## Mus musculus Nuclear receptor coactivator 2 (Ncoa2) [Q61026]

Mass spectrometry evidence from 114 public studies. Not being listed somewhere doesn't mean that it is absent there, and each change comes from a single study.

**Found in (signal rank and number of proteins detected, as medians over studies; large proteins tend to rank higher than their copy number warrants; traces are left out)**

• cortical astrocytes [rank 830 of 1200 (1 study)]
• blood progenitor cells [rank 2200 of 8300 (1 study)]
• induced regulatory T cells [rank 1600 of 3800 (1 study)]
• naive CD4+ T cells [rank 1800 of 4500 (1 study)]
• retina [rank 2400 of 6100 (5 studies, 1600 to 3100)]
• B16-F10 cells [rank 3000 of 7400 (1 study)]
• ovary [rank 2900 of 6900 (2 studies, 1800 to 4000)]
• posterior presomitic mesoderm [rank 3100 of 7400 (1 study)]
• testis [rank 3200 of 7800 (4 studies, 2500 to 5200)]
• somites [rank 3200 of 7500 (1 study)]
• MutuDC cells [rank 3000 of 6400 (1 study)]
• preMegE bone marrow progenitors [rank 2400 of 4200 (1 study)]
• anterior presomitic mesoderm [rank 3300 of 7500 (1 study)]
• B cells [rank 3200 of 6800 (2 studies, 2600 to 3800)]
• cortical neurons [rank 3300 of 6700 (2 studies, 3100 to 3400)]
• forebrain excitatory neurons [rank 2800 of 4700 (1 study)]
• lymph node T cells [rank 3400 of 7000 (1 study)]
• MH22a cells [rank 3200 of 6300 (1 study)]
• pancreas [rank 3700 of 7900 (1 study)]
• hepatoma cells [rank 3800 of 8600 (1 study)]
• blood myeloid cells [rank 3200 of 6000 (1 study)]
• preCFU-E bone marrow progenitors [rank 2800 of 4400 (1 study)]
• hippocampus [rank 3500 of 6500 (3 studies, 1600 to 3900)]
• Th2 cells [rank 3700 of 7200 (2 studies, 2900 to 4400)]
• mast cells [rank 3700 of 6600 (1 study)]
• small intestine [rank 3300 of 5200 (1 study)]
• bone marrow inflammatory monocytes [rank 3800 of 6700 (1 study)]
• CD4+ T cells [rank 3900 of 7100 (5 studies, 1900 to 4400)]
• glomeruli [rank 4600 of 9700 (1 study)]
• colon epithelium (Mus musculus with Citrobacter rodentium) [rank 3700 of 6300 (1 study)]
• spermatocytes [rank 3900 of 7000 (1 study)]
• T cells [rank 3900 of 6800 (2 studies, 3200 to 4700)]
• Hepa 1-6 cells [rank 4200 of 7800 (1 study)]
• neocortex [rank 3500 of 5100 (1 study)]
• liver [rank 3900 of 6600 (11 studies, middle half 3300 to 5800)]
• ML-1 cells [rank 4100 of 7000 (1 study)]
• embryonic fibroblasts [rank 4500 of 8400 (2 studies, 4400 to 4600)]
• activated splenocytes [rank 3500 of 5000 (1 study)]
• CD8+ T cells [rank 4100 of 6800 (7 studies, 3600 to 4400)]
• activated B cells [rank 4400 of 7800 (2 studies, 4100 to 4600)]
• astrocytes [rank 3900 of 6200 (1 study)]
• colon epithelial cells [rank 4300 of 7300 (2 studies, 4200 to 4300)]
• microglia [rank 4200 of 7000 (5 studies, 3100 to 5100)]
• brain [rank 4700 of 8500 (4 studies, 2100 to 5400)]
• kidney [rank 4700 of 8200 (2 studies, 3500 to 5800)]
• cytotoxic T cells [rank 4200 of 6700 (2 studies)]
• spleen [rank 4500 of 7300 (2 studies, 3500 to 5500)]
• embryo head [rank 4500 of 7400 (1 study)]
• E0771 cells [rank 4100 of 6000 (1 study)]
• round spermatids [rank 4400 of 7000 (1 study)]
• spermatogonia [rank 4500 of 7300 (1 study)]
• embryonic stem cells [rank 4500 of 7200 (2 studies, 4500 to 4600)]
• striatum [rank 4700 of 7700 (2 studies, 3500 to 6000)]
• muscle stem cells [rank 4500 of 6900 (1 study)]
• lung fibroblasts [rank 4600 of 7100 (1 study)]
• MIN6 cells [rank 5000 of 8300 (1 study)]
• NIH-3T3 cells [rank 4700 of 6800 (3 studies, 3900 to 4700)]
• forebrain [rank 5000 of 7600 (1 study)]
• fibroblasts [rank 5400 of 7900 (1 study)]
• spinal cord macrophages [rank 5600 of 8400 (1 study)]
• lung [rank 6400 of 9700 (1 study)]

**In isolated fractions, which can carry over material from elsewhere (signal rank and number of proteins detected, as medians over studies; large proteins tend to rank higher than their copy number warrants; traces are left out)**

• brain, pericentric heterochromatin [rank 810 of 2800 (1 study)]

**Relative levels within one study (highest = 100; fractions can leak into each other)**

• fractions of neural stem cells: whole 100, cytosol 86, nucleus 25
• cerebellum 100, olfactory bulb 94, septum 70, frontal cortex 66, down to tectum 49

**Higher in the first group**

• quizartinib (24 h) vs untreated — mouse Ba/F3 cells expressing FLT3-ITD with the insertion in the juxtamembrane domain — 1.5x (n=4)
• 72 h vs 0 h — mouse embryonic stem cell-derived gastruloids — 1.7x (n=3)
• 96 h vs 0 h — mouse embryonic stem cell-derived gastruloids — 1.8x (n=3)
• 120 h vs 0 h — mouse embryonic stem cell-derived gastruloids — 1.8x (n=3)
• CpG vs mock — MutuDC dendritic cell line from mouse — 1.7x (n=3)

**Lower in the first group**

• LPS + IL-4 stimulation vs naive — primary B cells from mouse lymph nodes, activated in culture — 3.3x (n=3)
• activated vs naive — primary B cells from mouse lymph nodes — 1.7x (n=3)
• LPS and IL-4 (24 h) vs naive — CD19+ B cells sorted from lymph nodes of adult C57BL/6 mice — 1.6x (n=3)
• Compound 27 Elovl1 inhibitor (5 days) vs vehicle — cytoplasmic fraction of bone marrow cells from INR leukemic mice co-cultured with bone marrow endothelial cells — 1.7x (n=3)
• Compound 27 Elovl1 inhibitor (7 days) vs vehicle — membrane fraction of bone marrow cells from INR leukemic mice co-cultured with bone marrow endothelial cells — 1.7x (n=3)
• leukemia with heterozygous mutant IL7R vs control pro/pre-B cells — sorted CD45-intermediate B220-intermediate IgM-negative pro- and pre-B cell precursors from bone marrow of mice — 1.5x (n=3)
• 4 weeks vs 1 week of age — brain of C57BL/6J mice — 1.7x (n=9)
• CD3/CD28 activation for 24 h vs non-stimulated, empty vector — primary CD4+ T cells from mice transduced with an empty vector — 1.8x (n=4)
• CD3/CD28 activation for 48 h vs non-stimulated, empty vector — primary CD4+ T cells from mice transduced with an empty vector — 2.2x (n=4)
• CD3/CD28 stimulation for 48 h vs not stimulated, Foxk1 knockout — CD8+ T cells from wild-type mice — 1.8x (n=4)
• DSS colitis day 10 vs healthy — decellularized extracellular matrix of colon from mice — 2.5x (n=5)
• DSS colitis day 80 vs healthy — decellularized extracellular matrix of colon from mice — 1.8x (n=5)
• wild-type C. rodentium-attached cells (6 dpi) vs uninfected — EpCAM+ colonic epithelial cells sorted from distal colon of C57BL/6 mice — 1.4x (n=3)
• CRM12 C. rodentium-attached cells (6 dpi) vs uninfected — EpCAM+ colonic epithelial cells sorted from distal colon of C57BL/6 mice — 1.6x (n=3)
• EGF + bFGF vs bFGF alone (10-day culture) — astrocytes cultured from postnatal cerebral cortex of C57BL/6J mice — 1.5x (n=4)
• 6-AN/Cys@ZIF-8 (24 h) vs untreated — mouse Hepa1-6 hepatoma cells — 2.2x (n=4)
• advanced NASH (fibrotic) vs normal — liver of mice — 20x (n=8)
• IgE and IL-4 vs untreated — cultured primary mouse mast cells — 1.6x (n=4)
• IL-4 and IL-33 vs untreated — cultured primary mouse mast cells — 1.8x (n=4)
• IgE, IL-4 and IL-33 vs untreated — cultured primary mouse mast cells — 2.2x (n=4)
• osmotic stress (sucrose 450 mosm/L, 24 h) vs control medium, both mock transfected — mouse embryonic fibroblast (MEF) cells — quantified only in mock control (n=5)
• 24 h 2D culture of primary hepatocytes vs whole liver — primary hepatocytes isolated from liver of adult male C57BL/6NTac mice and 2D-cultured vs liver of adult male C57BL/6NTac mice — 4x (n=8)
• imiquimod with vehicle gel vs vehicle gel only — back skin of adult mice — 1.5x (n=6)

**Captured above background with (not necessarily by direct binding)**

• biotin-labelled p300 proximity pull-down vs no-biotin control — streptavidin pull-downs from mouse gastruloids expressing a p300 proximity-labelling fusion — 5.9x (n=3)
• anti-PER2 immunoprecipitation from wild-type vs Per1/2 knockout extract — immunoprecipitates from liver nuclear extracts of mice — 2.8x (n=2)

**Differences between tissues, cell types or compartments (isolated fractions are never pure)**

• nucleus vs whole cell input — mouse neural stem cells — 3.6x lower (n=4)
• nucleus vs cytosol — mouse neural stem cells — 3.5x lower (n=4)

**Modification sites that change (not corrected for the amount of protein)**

• S210 phosphorylation (Q61026): JAK2 V617F vs wild-type JAK2, both untreated — mouse Ba/F3 pro-B cells expressing JAK2 — 2.8x higher (n=4)
• S29 phosphorylation (Q61026): JAK2 V617F vs wild-type JAK2, both untreated — mouse Ba/F3 pro-B cells expressing JAK2 — 1.5x higher (n=4)
• S493 phosphorylation (Q61026): quizartinib (24 h) vs untreated — mouse Ba/F3 cells expressing FLT3-ITD with the insertion in the juxtamembrane domain — 1.7x higher (n=4)
• S499 phosphorylation (Q61026): dexamethasone vs untreated, both insulin-stimulated — mouse 3T3-L1 adipocytes differentiated in culture — 2.1x higher (n=4)
• S499 phosphorylation (Q61026): dexamethasone vs untreated, both unstimulated — mouse 3T3-L1 adipocytes differentiated in culture — 1.6x higher (n=4)
• S660 phosphorylation (Q61026): insulin (100 nM, 10 min) vs no insulin, in dexamethasone-treated cells — mouse 3T3-L1 adipocytes differentiated in culture — 4.4x lower (n=4)
• S662 phosphorylation (Q61026): insulin (100 nM, 10 min) vs no insulin, in dexamethasone-treated cells — mouse 3T3-L1 adipocytes differentiated in culture — quantified only in dex insulin (n=4)
• S699 phosphorylation (Q61026): JAK2 V617F vs wild-type JAK2, both untreated — mouse Ba/F3 pro-B cells expressing JAK2 — 2.1x lower (n=4)
• S699 phosphorylation (Q61026): quizartinib (24 h) vs untreated — mouse Ba/F3 cells expressing FLT3-ITD with the insertion in the juxtamembrane domain — 1.9x higher (n=4)
• S699 phosphorylation (Q61026): 4OHT induction of cRAF-ErT2 (2 h) vs non-induced, both with DMSO — Erk1-knockout, Erk2-null mouse embryonic stem cells expressing analogue-sensitive Erk2 Q103A and inducible cRAF-ErT2 — 1.8x lower (n=3)
• S699 phosphorylation (Q61026): 1-NM-PP1 vs DMSO pretreatment, both with 4OHT induction — Erk1-knockout, Erk2-null mouse embryonic stem cells expressing analogue-sensitive Erk2 Q103A and inducible cRAF-ErT2 — 1.7x higher (n=3)
• S771 phosphorylation (Q61026): pilocarpine-induced status epilepticus vs mock treatment, both 4 h after, diazepam given to both — hippocampus of adult male C57BL/6N mice — 1.7x lower (n=4)
• S994 phosphorylation (Q61026): high KCl (56 mM, 5 min) vs low KCl (5.6 mM, 5 min) — cultured hippocampal neurons from mouse embryos (DIV21) — 1.9x higher (n=4)